Title: Pola2 – DNA polymerase alpha subunit B, Mus musculus [P33611]

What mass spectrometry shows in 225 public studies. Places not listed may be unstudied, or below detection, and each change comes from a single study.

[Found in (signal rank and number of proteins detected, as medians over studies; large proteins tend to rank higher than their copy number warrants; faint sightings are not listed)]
  muscle stem cells — no. 660 of 6900 (1 study)
  T-cell blasts — no. 730 of 4100 (1 study)
  cortical GFP-negative cells — no. 970 of 4700 (1 study)
  pluripotent stem cells — no. 1300 of 7000 (1 study)
  bone marrow pro/pre-B cells — no. 1100 of 4200 (1 study)
  Ba/F3 cells — no. 1200 of 4900 (3 studies, 520 to 1400)
  T cells — no. 1500 of 6800 (2 studies)
  ML-1 cells — no. 1600 of 7000 (1 study)
  blood progenitor cells — no. 1700 of 8300 (1 study)
  CD8+ T cells — no. 1500 of 6700 (12 studies, middle half 1500 to 2100)
  preMegE bone marrow progenitors — no. 1200 of 4200 (1 study)
  N9 microglia — no. 1600 of 6300 (1 study)
  activated splenocytes — no. 1500 of 5000 (1 study)
  lymph node T cells — no. 1700 of 7000 (1 study)
  thymus — no. 1900 of 7800 (3 studies, 1200 to 2700)
  preCFU-E bone marrow progenitors — no. 1400 of 4400 (1 study)
  lineage-negative bone marrow cells — no. 1400 of 4000 (1 study)
  E0771 cells — no. 1700 of 6000 (1 study)
  neural stem cells — no. 1800 of 6200 (2 studies)
  MutuDC cells — no. 1800 of 6400 (1 study)
  Hoxb8-FL cells — no. 1200 of 2600 (1 study)
  pre-B cells — no. 1300 of 3000 (2 studies, 1200 to 1400)
  MEF cells — no. 1700 of 5100 (1 study)
  BMA3.1A7 cells — no. 1800 of 5500 (1 study)
  MH22a cells — no. 2000 of 6300 (1 study)
  CD4+ T cells — no. 2100 of 7100 (7 studies, 1600 to 4600)
  induced regulatory T cells — no. 1500 of 3800 (1 study)
  mammary tumor cells — no. 1300 of 2700 (1 study)
  retinal progenitor cells — no. 1800 of 4700 (1 study)
  cytotoxic T cells — no. 2100 of 6600 (5 studies, 1600 to 2600)
  embryonic stem cells — no. 1800 of 5100 (22 studies, middle half 1700 to 2200)
  somites — no. 2200 of 7500 (1 study)
  B16-F10 cells — no. 2200 of 7400 (1 study)
  J774A.1 cells — no. 2000 of 5900 (1 study)
  GT1-7 cells — no. 1600 of 3700 (1 study)
  anterior presomitic mesoderm — no. 2300 of 7500 (1 study)
  CGR8 cells — no. 2100 of 6000 (1 study)
  AML cells — no. 2100 of 5600 (1 study)
  posterior presomitic mesoderm — no. 2400 of 7400 (1 study)
  neocortex — no. 2000 of 5100 (1 study)
  lung adenocarcinoma cells — no. 2100 of 5500 (1 study)
  hematopoietic progenitor cells — no. 2300 of 6600 (1 study)
  bone marrow — no. 2500 of 7600 (2 studies, 2400 to 2600)
  muscle satellite cells — no. 1500 of 2700 (1 study)
  IMG microglial cells — no. 2500 of 7700 (2 studies, 2400 to 2700)
  neuroblastoma tumor — no. 2600 of 8200 (2 studies, 1600 to 3600)
  LLC cells — no. 2100 of 5500 (1 study)
  MII oocytes — no. 2100 of 5200 (2 studies, 1800 to 2500)
  spleen — no. 2600 of 7800 (8 studies, middle half 2000 to 4600)
  activated CD4+ T cells — no. 2100 of 4800 (1 study)
  activated T cells — no. 1400 of 2300 (1 study)
  head — no. 2300 of 5800 (1 study)
  blastocyst — no. 2000 of 4400 (3 studies, 1700 to 2200)
  Th2 cells — no. 2600 of 7200 (2 studies, 2500 to 2700)
  activated B cells — no. 2700 of 7800 (2 studies, 2300 to 3200)
  gastruloids — no. 2200 of 5000 (1 study)
  femur — no. 2500 of 6200 (1 study)
  mIMCD-3 cells — no. 2200 of 5100 (2 studies, 1900 to 2600)
  CLU177 cells — no. 2000 of 4100 (1 study)
  lung tumor — no. 2100 of 4400 (1 study)
  C2C12 cells — no. 2500 of 6100 (2 studies, 1700 to 3200)
  inhibitory forebrain neurons — no. 1900 of 3800 (1 study)
  BV-2 cells — no. 2600 of 6200 (3 studies, 2100 to 3700)
  NSC-34 cells — no. 2600 of 6300 (1 study)
  embryo — no. 2500 of 5700 (1 study)
  spermatogonia — no. 2500 of 5900 (2 studies, 2100 to 3000)
  late 1-cell embryo — no. 2400 of 5200 (2 studies, 1900 to 2900)
  γδT17 cells — no. 2600 of 6100 (1 study)
  LM3 cells — no. 2600 of 5800 (1 study)
  embryonic fibroblasts — no. 2700 of 6400 (20 studies, middle half 2300 to 3300)
  RAW264.7 cells — no. 2500 of 5300 (3 studies, 1000 to 2700)
  small cell lung cancer cells — no. 2600 of 5700 (1 study)
  forearm bone — no. 2800 of 6400 (1 study)
  immortalized bone marrow-derived macrophages — no. 2400 of 4800 (4 studies, 1800 to 3400)
  immortalized macrophages — no. 2500 of 4900 (1 study)
  ovary — no. 3200 of 7900 (1 study)
  NIH-3T3 cells — no. 2500 of 4900 (5 studies, 2000 to 2600)
  full-grown oocytes — no. 2100 of 3400 (1 study)
  pelvis — no. 2800 of 6100 (1 study)
  AML12 cells — no. 2300 of 4100 (3 studies, 1900 to 2700)
  late 2-cell embryo — no. 2700 of 5200 (2 studies, 2400 to 3000)
  spinal cord neural stem cells — no. 2700 of 5400 (1 study)
  embryo head — no. 3200 of 7400 (1 study)
  colon epithelial cells — no. 3000 of 6200 (2 studies, 1600 to 4400)
  naive CD4+ T cells — no. 2600 of 4500 (1 study)
  B cells — no. 3200 of 7000 (2 studies, 2300 to 4200)
  natural killer cells — no. 2600 of 4600 (2 studies, 2300 to 2900)
  intestinal organoids — no. 2800 of 5300 (2 studies, 2700 to 2900)
  spermatocytes — no. 3300 of 7000 (1 study)
  bone marrow monocytes — no. 2500 of 4100 (1 study)
  Hoxb8 progenitor cells — no. 2800 of 4800 (1 study)
  Hepa 1-6 cells — no. 3600 of 7800 (1 study)
  B16 cells — no. 3100 of 5600 (1 study)
  primary myoblasts — no. 3200 of 6000 (1 study)
  bone marrow-derived macrophages — no. 3300 of 6300 (5 studies, 2600 to 3700)
  KPK cells — no. 2500 of 3700 (1 study)
  kidney — no. 3700 of 7500 (2 studies, 2200 to 5100)
  Th17 cells — no. 3300 of 6000 (1 study)
  fibroblasts — no. 3400 of 6400 (2 studies, 2300 to 4500)
  spleen B cells — no. 3300 of 5900 (2 studies, 3300 to 3400)
  pancreatic epithelial cells — no. 3200 of 5400 (1 study)
  bone marrow neutrophils — no. 2800 of 4200 (1 study)
  embryonic cerebral cortex — no. 3400 of 6200 (2 studies, 3400 to 3500)
  kidney medullary cells — no. 2900 of 4200 (1 study)
  Pfa1 cells — no. 2800 of 4100 (1 study)
  mast cells — no. 3600 of 6600 (1 study)
  spinal cord macrophages — no. 4100 of 8400 (1 study)
  spinal cord stem cell cultures — no. 3900 of 7700 (1 study)
  Hoxb8-derived macrophages — no. 3200 of 5100 (2 studies, 2500 to 4000)
  testis — no. 4500 of 9600 (2 studies, 4400 to 4500)
  cardiac outflow tract — no. 3700 of 6200 (1 study)
  preosteoclasts — no. 3500 of 5600 (1 study)
  tenocytes — no. 3800 of 6200 (1 study)
  bEnd.3 cells — no. 3600 of 5600 (1 study)
  pancreatic cancer cells — no. 4100 of 7100 (1 study)
  cortical astrocytes — no. 4000 of 6500 (1 study)
  round spermatids — no. 4200 of 7000 (1 study)
  hepatoma cells — no. 4700 of 8600 (1 study)
  Neuro-2a cells — no. 4500 of 7200 (2 studies)
  intestine — no. 4800 of 7800 (2 studies, 4000 to 5600)
  bone marrow inflammatory monocytes — no. 4700 of 6700 (1 study)
  intestinal epithelial cells — no. 4900 of 7300 (1 study)
  small intestine — no. 4800 of 6900 (1 study)
  large intestine — no. 5000 of 7300 (1 study)

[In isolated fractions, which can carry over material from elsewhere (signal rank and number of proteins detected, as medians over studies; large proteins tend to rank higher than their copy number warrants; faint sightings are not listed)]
  embryonic fibroblasts, chromatin gradient fraction 4 — no. 540 of 1900 (1 study)
  embryonic stem cells, chromatin — no. 1000 of 5700 (2 studies, 920 to 1200)
  embryonic stem cells, nucleus — no. 950 of 4200 (1 study)
  epiblast stem cells, chromatin — no. 1200 of 4000 (1 study)
  bone marrow, cytoplasm — no. 2100 of 7300 (1 study)

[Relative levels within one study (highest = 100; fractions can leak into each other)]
  thymus 100, spleen 18
  blastocyst 100, MII oocytes 93, late 1-cell embryo 84, 4-cell embryo 56, down to morula 49
  BV-2 cells 100, microglia 8, cultured microglia 3
  bone marrow 100, spleen 79, stomach 33, large intestine 31, down to small intestine 29

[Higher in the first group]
  LPS + IL-4 stimulation vs naive [primary B cells from mouse lymph nodes, activated in culture]: 3.9× (n=3)
  activated vs naive [primary B cells from mouse lymph nodes]: 2.3× (n=3)
  LPS and IL-4 (24 h) vs naive [CD19+ B cells sorted from lymph nodes of adult C57BL/6 mice]: 2.1× (n=3)
  anti-CD40 (40 h) vs naive [B cells purified from lymph nodes of adult C57BL/6 mice]: 2.3× (n=3)
  anti-CD40 + IL-4 (40 h) vs naive [B cells purified from lymph nodes of adult C57BL/6 mice]: 4.1× (n=3)
  anti-IgM (40 h) vs naive [B cells purified from lymph nodes of adult C57BL/6 mice]: 6× (n=3)
  anti-IgM + anti-CD40 (40 h) vs naive [B cells purified from lymph nodes of adult C57BL/6 mice]: 5.8× (n=3); this study has 2 more such comparisons
  CD3/CD28 stimulation for 48 h vs not stimulated, Foxk1 knockout [CD8+ T cells from wild-type mice]: 3.1× (n=4)
  extracellular lipid IVa vs extracellular Kdo2-lipid A (1 ng/mL, 24 h) [immortalized bone-marrow-derived macrophages from mice]: 4.1× (n=3)
  LPS (24 h) vs untreated, in MARCKS knockout cells [immortalized mouse macrophages with CRISPR MARCKS knockout]: 1.9× (n=3)
  wild-type Citrobacter rodentium infection vs uninfected [intestinal epithelial cells isolated from the colon of mice]: 1.4× (n=2)
  CDAHFD vs regular chow [liver of mice]: 1.7× (n=6)
  valinomycin vs vehicle [mouse NIH-3T3 fibroblasts]: quantified only in Valinomycin (n=3)
  cerulein-induced acute pancreatitis vs sham [pancreas of mice]: 1.6× (n=6)
  activated (CD11a-positive) vs control (CD11a-negative) CD4+ T cells, in wild-type mice [flow-sorted splenic CD4+ T cells from Plasmodium chabaudi-infected mice at day 6 of infection]: quantified only in WT activated (n=3)
  activated (CD11a-positive) vs control (CD11a-negative) CD4+ T cells, in P2rx7 knockout mice [flow-sorted splenic CD4+ T cells from Plasmodium chabaudi-infected mice at day 6 of infection]: quantified only in P2rx7-/- activated (n=3)

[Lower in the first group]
  Eif4a1 knockout vs wild type [splenic B cells from Cd23-cre mice activated for 24 h on CD40L-expressing feeder cells with IL-4]: 2× (n=3)
  rapamycin vs no rapamycin, both with anti-IgM + anti-CD40 + IL-4 [primary B cells from mouse lymph nodes, activated in culture]: 2.5× (n=3)
  MYCi361 vs untreated, both activated [primary B cells from mouse lymph nodes]: 1.6× (n=3)
  TLR9 ligand added vs none, in Rock1 knockout B cells stimulated with anti-IgM and anti-CD40 [splenic CD23+ B cells from mice, purified and stimulated in vitro]: 1.3× (n=4)
  mTOR inhibitor (5 days) vs normal E4.5 [single pre-implantation mouse embryos]: 1.8× (n=4)
  Compound 27 Elovl1 inhibitor (7 days) vs vehicle [membrane fraction of bone marrow cells from INR leukemic mice co-cultured with bone marrow endothelial cells]: 1.9× (n=3)
  Ant2 knockout vs wild type [CD8 T cells from spleen of mice]: quantified only in Wild type (n=5)
  C. rodentium-attached vs non-attached cells, wild-type infection at 6 dpi [EpCAM+ colonic epithelial cells sorted from distal colon of C57BL/6 mice]: 1.5× (n=3)
  CYLD-deficient vs wild-type, day 3 of reprogramming [mouse embryonic fibroblasts and early iPSC colonies during reprogramming with Yamanaka factors]: 1.5× (n=3)
  extracellular Kdo2-lipid A (1 ng/mL, 24 h) vs untreated [immortalized bone-marrow-derived macrophages from mice]: 3.6× (n=3)
  Pam3CSK4 priming then transfected Kdo2-lipid A vs untreated [immortalized bone-marrow-derived macrophages from mice]: 2× (n=3)
  differentiated enterocyte-like state (Wnt inhibition with IWP-2) vs crypt-like state (Wnt stimulation with CHIR99021) [mini-gut organoids grown from mouse Lgr5+ intestinal stem cells in Matrigel]: 2.2× (n=3)
  differentiated (Wnt inhibition, IWP-2) vs crypt-like (Wnt stimulation, CHIR99021) [mini-gut organoids grown in Matrigel from mouse Lgr5+ intestinal stem cells]: 2.2× (n=3)
  Mycobacterium tuberculosis infection (MOI 5, 24 h) vs uninfected [J774.2 mouse macrophage cells]: 1.5× (n=3)
  4 weeks vs 1 week of age [kidney of C57BL/6J mice]: 3× (n=10)
  450 mOsm/l medium vs 350 mOsm/l control, both at 37 °C [quiescent primary lung fibroblasts from mice, grown to confluence in culture]: 1.3× (n=2)
  Neisseria OMVs (50 µg/mL, 24 h) vs PBS [mouse macrophages in culture]: 1.6× (n=3)
  IgE and IL-4 vs untreated [cultured primary mouse mast cells]: 2× (n=4)
  IgE, IL-4 and IL-33 vs untreated [cultured primary mouse mast cells]: 1.8× (n=4)
  osmotic stress (sucrose 450 mosm/L, 24 h) vs control medium, both Bpgm knockdown [mouse embryonic fibroblast (MEF) cells]: 1.7× (n=5)
  E15.5 vs E14 [neocortex lysate of CD-1 mice]: 1.6× (n=3)
  P0 vs E17 [neocortex lysate of CD-1 mice]: 2.2× (n=3)
  zygotene vs leptotene spermatocytes [sorted male germ cells from mouse testis]: 1.6× (n=3)
  early pachytene vs zygotene spermatocytes [sorted male germ cells from mouse testis]: 2.2× (n=3)
  4 weeks vs 1 week of age [spleen of C57BL/6J mice]: 2.2× (n=10)
  8 weeks vs 4 weeks of age [spleen of C57BL/6J mice]: 1.8× (n=10)

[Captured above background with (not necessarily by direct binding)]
  EdU pulse vs DMSO control, harvested immediately [streptavidin pull-downs of EdU-labelled DNA-bound proteins from murine polyomavirus-infected C57 mouse embryonic fibroblasts]: quantified only in Pulse EdU (n=5)
  cilia-targeted BioID2 vs BioID2 alone, both wild type [streptavidin pull-downs from biotin-labelled mouse IMCD3 cells]: 4.4× (n=6, technical repeats)

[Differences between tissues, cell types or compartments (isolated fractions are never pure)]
  Lgr5-high cells vs Lgr5-low cells [Mus musculus]: 2.9× higher (n=12)
  nucleus vs cytosol [mouse neural stem cells]: 1.7× lower (n=4)
  pDC vs cDC1 [Mus musculus]: 2.7× lower (n=4)
  pDC vs cDC2 [Mus musculus]: 2.7× lower (n=4)
  TIS vs parental cell lysate [Mus musculus T-cell blasts]: 4× lower (n=3)
  exosomes vs parental cell lysate [Mus musculus T-cell blasts]: 3.8× lower (n=3)
  TIS vs parental cell lysate [Mus musculus T-cell blasts]: 17× lower (n=3)
  exosomes vs parental cell lysate [Mus musculus T-cell blasts]: 3.2× lower (n=3)
  thymus vs spleen [Mus musculus]: 4.2× higher (n=3)

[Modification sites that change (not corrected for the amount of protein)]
  S126 phosphorylation (P33611): ruxolitinib and EPO vs EPO alone, wild-type JAK2 [mouse Ba/F3 pro-B cells expressing JAK2]: 2.3× lower (n=4)
  S126 phosphorylation (P33611): quizartinib (24 h) vs untreated [mouse Ba/F3 cells expressing FLT3-ITD with the insertion in the juxtamembrane domain]: 2.8× lower (n=4)
  S126 phosphorylation (UID42498): 1 Gy X-rays vs unirradiated, 4 h after irradiation [mouse IB10 embryonic stem cells]: 1.6× higher (n=6)
  S126 phosphorylation (P33611): day 3 vs day 1 after plating, wild-type Erk1 [mouse NIH3T3 cell clones stably expressing human Erk1]: 4× lower (n=3)
  S126 phosphorylation (P33611): day 3 vs day 1 after plating, Erk1 R84H [mouse NIH3T3 cell clones stably expressing human Erk1]: 4.6× lower (n=3)
  S147 phosphorylation (P33611): HBSS starvation (1 h) vs fed DMEM, in ULK1-re-expressing cells [ULK1/ULK2 double knockout mouse embryonic fibroblasts]: 1.8× lower (n=5)
  S147 phosphorylation (UID113206): 1 Gy X-rays vs unirradiated, 4 h after irradiation [mouse IB10 embryonic stem cells]: 1.7× higher (n=6)
  S152 phosphorylation (P33611): EPO vs untreated, wild-type JAK2 [mouse Ba/F3 pro-B cells expressing JAK2]: quantified only in WT untreated (n=4)
  S152 phosphorylation (P33611): quizartinib (24 h) vs untreated [mouse Ba/F3 cells expressing FLT3-ITD with the insertion in the juxtamembrane domain]: 2.8× lower (n=4)
  S152 phosphorylation (UID113209): 1 Gy X-rays vs unirradiated, 4 h after irradiation [mouse IB10 embryonic stem cells]: 1.7× higher (n=6)
  S205 phosphorylation (P33611): human ULK1 re-expression vs vector control, both starved in HBSS [ULK1/ULK2 double knockout mouse embryonic fibroblasts]: 9× higher (n=5)
  T127 phosphorylation (P33611): HBSS starvation (1 h) vs fed DMEM, in ULK1-re-expressing cells [ULK1/ULK2 double knockout mouse embryonic fibroblasts]: 1.9× lower (n=5)
  T127 phosphorylation (P33611): etoposide (0.5 µM, 4 h) vs untreated [mouse embryonic stem cells grown in SILAC medium]: 1.8× lower (n=2)
  T127 phosphorylation (UID137302): 1 Gy X-rays vs unirradiated, 5 min after irradiation [mouse IB10 embryonic stem cells]: 1.7× lower (n=6)
  T130 phosphorylation (P33611): etoposide (0.5 µM, 4 h) vs untreated [mouse embryonic stem cells grown in SILAC medium]: 1.8× lower (n=2)
  T130 phosphorylation (UID137303): 1 Gy X-rays vs unirradiated, 5 min after irradiation [mouse IB10 embryonic stem cells]: 1.7× lower (n=6)